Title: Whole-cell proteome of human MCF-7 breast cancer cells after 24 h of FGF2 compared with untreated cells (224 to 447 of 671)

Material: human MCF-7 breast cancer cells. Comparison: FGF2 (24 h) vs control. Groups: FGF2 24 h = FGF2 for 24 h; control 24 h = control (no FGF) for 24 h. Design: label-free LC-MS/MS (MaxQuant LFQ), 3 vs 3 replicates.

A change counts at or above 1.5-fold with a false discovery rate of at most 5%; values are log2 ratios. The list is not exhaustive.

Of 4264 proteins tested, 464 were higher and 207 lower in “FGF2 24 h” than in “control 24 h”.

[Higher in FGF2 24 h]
- Charged multivesicular body protein 2b (CHMP2B)  +1.2, 3/3 agree
- Golgin subfamily A member 3 (GOLGA3)  +1.2, 3/3 agree
- ATP-binding cassette sub-family B member 6 (ABCB6)  +1.2, 3/3 agree
- Latexin (LXN)  +1.2, 3/3 agree
- Tudor and KH domain-containing protein (TDRKH)  +1.2, 3/3 agree
- Ubiquitin carboxyl-terminal hydrolase 11 (USP11)  +1.2, 3/3 agree
- Tripartite motif-containing protein 16 (TRIM16)  +1.2, 3/3 agree
- Eukaryotic translation initiation factor 5 (EIF5)  +1.2, 3/3 agree
- Annexin A2 (ANXA2/ANXA2P2)  +1.2, 3/3 agree
- Tubulin beta-6 chain (TUBB6)  +1.1, 3/3 agree
- ADP-ribose pyrophosphatase, mitochondrial (NUDT9)  +1.1, 3/3 agree
- Alpha-actinin-1 (ACTN1)  +1.1, 3/3 agree
- Cytospin-B (SPECC1)  +1.1, 2/2 agree
- Beta-1,4-galactosyltransferase 1 (B4GALT1)  +1.1, 3/3 agree
- Neutral amino acid transporter B(0) (SLC1A5)  +1.1, 3/3 agree
- Interferon regulatory factor 2-binding protein 2 (IRF2BP2)  +1.1, 3/3 agree
- Testin (TES)  +1.1, 3/3 agree
- Dual specificity mitogen-activated protein kinase kinase 3 (MAP2K3)  +1.1, 3/3 agree
- Breast cancer anti-estrogen resistance protein 1 (BCAR1)  +1.1, 3/3 agree
- Deoxyhypusine hydroxylase (DOHH)  +1.1, 3/3 agree
- Endoplasmic reticulum chaperone BiP (HSPA5)  +1.1, 3/3 agree
- Geranylgeranyl pyrophosphate synthase (GGPS1)  +1.1, 3/3 agree
- Lipolysis-stimulated lipoprotein receptor (LSR)  +1.1, 3/3 agree
- Fatty acid-binding protein 5 (FABP5)  +1.1, 3/3 agree
- Amyloid protein-binding protein 2 (APPBP2)  +1.1, 3/3 agree
- Kinectin (KTN1)  +1.1, 3/3 agree
- Translocon-associated protein subunit alpha (SSR1)  +1.1, 3/3 agree
- tRNA methyltransferase 10 homolog A (TRMT10A)  +1.1, 3/3 agree
- Myosin light chain 6B (MYL6B)  +1.1, 2/2 agree
- Proline-rich AKT1 substrate 1 (AKT1S1)  +1.1, 3/3 agree
- Clathrin light chain B (CLTB)  +1.1, 3/3 agree
- Leucine-rich repeat flightless-interacting protein 2 (LRRFIP2)  +1.1, 3/3 agree
- Neutral cholesterol ester hydrolase 1 (NCEH1)  +1.1, 3/3 agree
- TRAF family member-associated NF-kappa-B activator (TANK)  +1.1, 3/3 agree
- BAG family molecular chaperone regulator 2 (BAG2)  +1.1, 3/3 agree
- Protein ecdysoneless homolog (ECD)  +1.1, 3/3 agree
- Thioredoxin domain-containing protein 9 (TXNDC9)  +1.0, 3/3 agree
- La-related protein 4 (LARP4)  +1.0, 3/3 agree
- NPC intracellular cholesterol transporter 1 (NPC1)  +1.0, 3/3 agree
- Protein PRRC2C (PRRC2C)  +1.0, 3/3 agree
- WD repeat-containing protein 26 (WDR26)  +1.0, 3/3 agree
- Protein transport protein Sec24A (SEC24A)  +1.0, 3/3 agree
- Nuclear factor NF-kappa-B p100 subunit (NFKB2)  +1.0, 3/3 agree
- Tubulin beta-4A chain (TUBB4A)  +1.0, 3/3 agree
- Protein mono-ADP-ribosyltransferase PARP4 (PARP4)  +1.0, 3/3 agree
- Protein S100-A13 (S100A13)  +1.0, 3/3 agree
- Ankyrin repeat domain-containing protein 17 (ANKRD17)  +1.0, 3/3 agree
- Proteasome maturation protein (POMP)  +1.0, 3/3 agree
- ADP-ribosylation factor-like protein 15 (ARL15)  +1.0, 3/3 agree
- Golgin subfamily A member 2 (GOLGA2)  +1.0, 3/3 agree
- Adrenodoxin, mitochondrial (FDX1)  +1.0, 3/3 agree
- cAMP-dependent protein kinase inhibitor beta (PKIB)  +1.0, 3/3 agree
- V-type proton ATPase subunit E 1 (ATP6V1E1)  +1.0, 3/3 agree
- Ladinin-1 (LAD1)  +1.0, 3/3 agree
- Tubulin beta-2B chain (TUBB2B)  +1.0, 3/3 agree
- Translationally-controlled tumor protein (TPT1)  +1.0, 3/3 agree
- DnaJ homolog subfamily A member 1 (DNAJA1)  +1.0, 3/3 agree
- Podocalyxin (PODXL)  +1.0, 3/3 agree
- Mitofusin-1 (MFN1)  +0.9, 3/3 agree
- Ribosome-binding protein 1 (RRBP1)  +0.9, 3/3 agree
- Biogenesis of lysosome-related organelles complex 1 subunit 2 (BLOC1S2)  +0.9, 3/3 agree
- B-cell CLL/lymphoma 9-like protein (BCL9L)  +0.9, 3/3 agree
- Protein FAM3C (FAM3C)  +0.9, 3/3 agree
- FMR1-interacting protein NUFIP2 (NUFIP2)  +0.9, 3/3 agree
- Tetratricopeptide repeat protein 1 (TTC1)  +0.9, 3/3 agree
- KRR1 small subunit processome component homolog (KRR1)  +0.9, 3/3 agree
- Tight junction protein 2 (TJP2)  +0.9, 3/3 agree
- Growth factor receptor-bound protein 2 (GRB2)  +0.9, 3/3 agree
- PRKC apoptosis WT1 regulator protein (PAWR)  +0.9, 3/3 agree
- 26S proteasome non-ATPase regulatory subunit 6 (PSMD6)  +0.9, 3/3 agree
- Serine/threonine-protein kinase LMTK2 (LMTK2)  +0.9, 3/3 agree
- Ubiquitin carboxyl-terminal hydrolase 32 (USP32)  +0.9, 3/3 agree
- Autophagy-related protein 101 (ATG101)  +0.9, 3/3 agree
- Heat shock protein 105 kDa (HSPH1)  +0.9, 3/3 agree
- GRIP and coiled-coil domain-containing protein 1 (GCC1)  +0.9, 3/3 agree
- Rho GTPase-activating protein 12 (ARHGAP12)  +0.9, 3/3 agree
- Sickle tail protein homolog (KIAA1217)  +0.9, 3/3 agree
- Dynactin subunit 6 (DCTN6)  +0.9, 3/3 agree
- Diphosphoinositol polyphosphate phosphohydrolase 2 (NUDT4)  +0.9, 3/3 agree
- Protein S100-A11 (S100A11)  +0.9, 3/3 agree
- Radixin (RDX)  +0.9, 3/3 agree
- 26S proteasome regulatory subunit 7 (PSMC2)  +0.9, 3/3 agree
- GSK3B-interacting protein (GSKIP)  +0.9, 3/3 agree
- Transcription initiation factor TFIID subunit 7 (TAF7)  +0.9, 3/3 agree
- Phosphatidylinositol 4-kinase type 2-alpha (PI4K2A)  +0.9, 3/3 agree
- 14-3-3 protein sigma (SFN)  +0.9, 3/3 agree
- Serine/threonine-protein kinase 10 (STK10)  +0.9, 3/3 agree
- Legumain (LGMN)  +0.9, 3/3 agree
- Core-binding factor subunit beta (CBFB)  +0.9, 3/3 agree
- Periplakin (PPL)  +0.9, 3/3 agree
- Golgin subfamily A member 4 (GOLGA4)  +0.9, 3/3 agree
- AN1-type zinc finger protein 6 (ZFAND6)  +0.9, 3/3 agree
- 26S proteasome regulatory subunit 6B (PSMC4)  +0.8, 3/3 agree
- Prolyl 4-hydroxylase subunit alpha-2 (P4HA2)  +0.8, 3/3 agree
- Uncharacterized protein C1orf50 (C1orf50)  +0.8, 3/3 agree
- Disks large-associated protein 4 (DLGAP4)  +0.8, 3/3 agree
- Protein LLP homolog (LLPH)  +0.8, 3/3 agree
- Regulator of nonsense transcripts 3B (UPF3B)  +0.8, 3/3 agree
- Testis-specific Y-encoded-like protein 1 (TSPYL1)  +0.8, 3/3 agree
- Heat shock factor-binding protein 1 (HSBP1)  +0.8, 3/3 agree

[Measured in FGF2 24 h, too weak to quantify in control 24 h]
- Cytoplasmic polyadenylation element-binding protein 4 (CPEB4)  3/3 replicates
- Inositol-trisphosphate 3-kinase C (ITPKC)  3/3 replicates
- Nuclear speckle splicing regulatory protein 1 (NSRP1)  3/3 replicates
- mRNA decay activator protein ZFP36 (ZFP36)  3/3 replicates
- Leucine-rich repeat transmembrane protein FLRT3 (FLRT3)  3/3 replicates
- Arf-GAP with SH3 domain, ANK repeat and PH domain-containing protein 1 (ASAP1)  3/3 replicates
- GTP-binding protein Rit1 (RIT1)  3/3 replicates
- Oxidative stress-induced growth inhibitor 1 (OSGIN1)  3/3 replicates
- Syntaxin-binding protein 4 (STXBP4)  3/3 replicates
- Coiled-coil domain-containing protein 134 (CCDC134)  3/3 replicates
- Cobalamin trafficking protein CblD (MMADHC)  3/3 replicates
- (Lyso)-N-acylphosphatidylethanolamine lipase (ABHD4)  3/3 replicates
- Synergin gamma (SYNRG)  3/3 replicates
- Ganglioside GM2 activator (GM2A)  3/3 replicates
- Actin-related protein 8 (ACTR8)  3/3 replicates
- WD repeat-containing protein 74 (WDR74)  3/3 replicates
- Constitutive coactivator of peroxisome proliferator-activated receptor gamma (FAM120B)  3/3 replicates
- Chondroitin sulfate glucuronyltransferase (CHPF2)  3/3 replicates
- 2-5A-dependent ribonuclease (RNASEL)  3/3 replicates
- MAP7 domain-containing protein 1 (MAP7D1)  3/3 replicates
- Cystine/glutamate transporter (SLC7A11)  3/3 replicates
- Ran-binding protein 6 (RANBP6)  3/3 replicates
- Protein-associating with the carboxyl-terminal domain of ezrin (SCYL3)  3/3 replicates
- Protein AF1q (MLLT11)  3/3 replicates

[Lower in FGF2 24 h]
- Ubiquinone biosynthesis monooxygenase COQ6, mitochondrial (COQ6)  -0.8, 2/2 agree
- Acetyl-coenzyme A synthetase 2-like, mitochondrial (ACSS1)  -0.8, 3/3 agree
- Protein NipSnap homolog 3A (NIPSNAP3A)  -0.8, 3/3 agree
- Stathmin (STMN1)  -0.8, 3/3 agree
- Plasma alpha-L-fucosidase (FUCA2)  -0.8, 2/2 agree
- Retinoic acid receptor RXR-beta (RXRB)  -0.8, 3/3 agree
- Inositol-tetrakisphosphate 1-kinase (ITPK1)  -0.8, 3/3 agree
- Arylamine N-acetyltransferase 1 (NAT1)  -0.8, 3/3 agree
- Zinc finger protein 217 (ZNF217)  -0.8, 3/3 agree
- Palmitoyl-protein thioesterase 1 (PPT1)  -0.8, 3/3 agree
- Zinc finger MYM-type protein 2 (ZMYM2)  -0.8, 3/3 agree
- Protein NipSnap homolog 1 (NIPSNAP1)  -0.8, 3/3 agree
- Kinetochore protein Spc25 (SPC25)  -0.8, 3/3 agree
- Proliferation marker protein Ki-67 (MKI67)  -0.8, 3/3 agree
- Basal cell adhesion molecule (BCAM)  -0.8, 3/3 agree
- D-2-hydroxyglutarate dehydrogenase, mitochondrial (D2HGDH)  -0.8, 3/3 agree
- D-beta-hydroxybutyrate dehydrogenase, mitochondrial (BDH1)  -0.8, 3/3 agree
- Translocator protein (TSPO)  -0.8, 3/3 agree
- DNA mismatch repair protein Msh6 (MSH6)  -0.8, 3/3 agree
- ADP-ribosylation factor-like protein 2 (ARL2)  -0.7, 3/3 agree
- Double-stranded RNA-specific adenosine deaminase (ADAR)  -0.7, 3/3 agree
- DNA polymerase delta catalytic subunit (POLD1)  -0.7, 3/3 agree
- Required for meiotic nuclear division protein 1 homolog (RMND1)  -0.7, 3/3 agree
- Hydroxymethylglutaryl-CoA lyase, mitochondrial (HMGCL)  -0.7, 2/2 agree
- Dynein axonemal assembly factor 10 (DNAAF10)  -0.7, 3/3 agree
- Hydroxyacyl-coenzyme A dehydrogenase, mitochondrial (HADH)  -0.7, 3/3 agree
- Mannose-6-phosphate isomerase (MPI)  -0.7, 3/3 agree
- Long-chain fatty acid transport protein 3 (SLC27A3)  -0.7, 3/3 agree
- Lysophosphatidylserine lipase ABHD12 (ABHD12)  -0.7, 2/2 agree
- Semaphorin-4C (SEMA4C)  -0.7, 3/3 agree
- Metastasis-associated protein MTA1 (MTA1)  -0.7, 3/3 agree
- Gamma-tubulin complex component 2 (TUBGCP2)  -0.7, 3/3 agree
- Protein Wiz (WIZ)  -0.7, 3/3 agree
- Acyl-coenzyme A diphosphatase NUDT19 (NUDT19)  -0.7, 3/3 agree
- Erlin-1 (ERLIN1)  -0.7, 3/3 agree
- Glucocorticoid receptor (NR3C1)  -0.7, 2/2 agree
- Delta-aminolevulinic acid dehydratase (ALAD)  -0.7, 3/3 agree
- Chromodomain-helicase-DNA-binding protein 1-like (CHD1L)  -0.7, 3/3 agree
- Proline-rich protein 36 (PRR36)  -0.7, 2/2 agree
- Guanine nucleotide-binding protein G(I)/G(S)/G(T) subunit beta-1 (GNB1)  -0.7, 3/3 agree
- tRNA N6-adenosine threonylcarbamoyltransferase (OSGEP)  -0.7, 3/3 agree
- Beta-arrestin-1 (ARRB1)  -0.7, 3/3 agree
- Ras-responsive element-binding protein 1 (RREB1)  -0.7, 2/2 agree
- Serine/threonine-protein kinase Chk2 (CHEK2)  -0.7, 3/3 agree
- Core histone macro-H2A.2 (MACROH2A2)  -0.7, 2/2 agree
- Na(+)/H(+) exchange regulatory cofactor NHE-RF1 (NHERF1)  -0.7, 3/3 agree
- Sister chromatid cohesion protein PDS5 homolog B (PDS5B)  -0.7, 3/3 agree
- 2-oxoisovalerate dehydrogenase subunit alpha, mitochondrial (BCKDHA)  -0.7, 3/3 agree
- ATPase family AAA domain-containing protein 2 (ATAD2)  -0.7, 3/3 agree
- Chromobox protein homolog 1 (CBX1)  -0.7, 3/3 agree
- Ketosamine-3-kinase (FN3KRP)  -0.7, 3/3 agree
- NAD kinase 2, mitochondrial (NADK2)  -0.7, 3/3 agree
- Very-long-chain enoyl-CoA reductase (TECR)  -0.7, 3/3 agree
- DNA replication licensing factor MCM7 (MCM7)  -0.7, 3/3 agree
- Ubiquinol-cytochrome c reductase complex assembly factor 1 (UQCC1)  -0.7, 2/2 agree
- EGF-containing fibulin-like extracellular matrix protein 1 (EFEMP1)  -0.7, 3/3 agree
- HEAT repeat-containing protein 6 (HEATR6)  -0.7, 3/3 agree
- Replication protein A 70 kDa DNA-binding subunit (RPA1)  -0.7, 3/3 agree
- Small ubiquitin-related modifier 3 (SUMO3)  -0.7, 2/2 agree
- Caspase-2 (CASP2)  -0.7, 3/3 agree
- Replication factor C subunit 1 (RFC1)  -0.7, 3/3 agree
- GTP-binding protein 10 (GTPBP10)  -0.7, 3/3 agree
- Kinesin-like protein KIF11 (KIF11)  -0.7, 3/3 agree
- Zinc finger protein 687 (ZNF687)  -0.7, 3/3 agree
- Dystroglycan 1 (DAG1)  -0.7, 3/3 agree
- ATP-binding cassette sub-family D member 3 (ABCD3)  -0.7, 3/3 agree
- Histone chaperone ASF1A (ASF1A)  -0.7, 3/3 agree
- Large ribosomal subunit protein uL16m (MRPL16)  -0.7, 3/3 agree
- Retinol dehydrogenase 11 (RDH11)  -0.7, 3/3 agree
- Serine hydrolase RBBP9 (RBBP9)  -0.7, 3/3 agree
- Small ribosomal subunit protein mS26 (MRPS26)  -0.7, 3/3 agree
- DNA repair protein RAD51 homolog 3 (RAD51C)  -0.7, 3/3 agree
- Oxygen-dependent coproporphyrinogen-III oxidase, mitochondrial (CPOX)  -0.7, 3/3 agree
- Dihydropteridine reductase (QDPR)  -0.7, 3/3 agree
- L-xylulose reductase (DCXR)  -0.6, 3/3 agree
- Thymocyte nuclear protein 1 (THYN1)  -0.6, 2/2 agree
- Nuclear ubiquitous casein and cyclin-dependent kinase substrate 1 (NUCKS1)  -0.6, 3/3 agree
- Mitochondrial dicarboxylate carrier (SLC25A10)  -0.6, 3/3 agree
- Lanosterol synthase (LSS)  -0.6, 3/3 agree
- Kinetochore protein NDC80 homolog (NDC80)  -0.6, 2/2 agree
- Serine hydrolase BPHL (BPHL)  -0.6, 3/3 agree
- WD repeat and HMG-box DNA-binding protein 1 (WDHD1)  -0.6, 3/3 agree
- Zinc finger CCCH domain-containing protein 14 (ZC3H14)  -0.6, 3/3 agree
- C-terminal-binding protein 2 (CTBP2)  -0.6, 3/3 agree
- Probable ATP-dependent RNA helicase DDX41 (DDX41)  -0.6, 3/3 agree
- Transmembrane protein 205 (TMEM205)  -0.6, 3/3 agree
- DNA mismatch repair protein Mlh1 (MLH1)  -0.6, 3/3 agree
- GDP-fucose protein O-fucosyltransferase 1 (POFUT1)  -0.6, 3/3 agree
- Dimethyladenosine transferase (DIMT1)  -0.6, 3/3 agree
- DNA replication licensing factor MCM2 (MCM2)  -0.6, 3/3 agree
- STAM-binding protein (STAMBP)  -0.6, 3/3 agree
- Nucleolar transcription factor 1 (UBTF)  -0.6, 3/3 agree
- Tricarboxylate transport protein, mitochondrial (SLC25A1)  -0.6, 3/3 agree
- Thioredoxin reductase 2, mitochondrial (TXNRD2)  -0.6, 3/3 agree
- Amyloid-beta precursor protein (APP)  -0.6, 2/2 agree
- DNA polymerase alpha catalytic subunit (POLA1)  -0.6, 3/3 agree
- Alpha-N-acetylglucosaminidase (NAGLU)  -0.6, 3/3 agree
- Peroxisomal multifunctional enzyme type 2 (HSD17B4)  -0.6, 3/3 agree
- ADP-ribose glycohydrolase MACROD1 (MACROD1)  -0.6, 3/3 agree
- SPRY domain-containing protein 4 (SPRYD4)  -0.6, 3/3 agree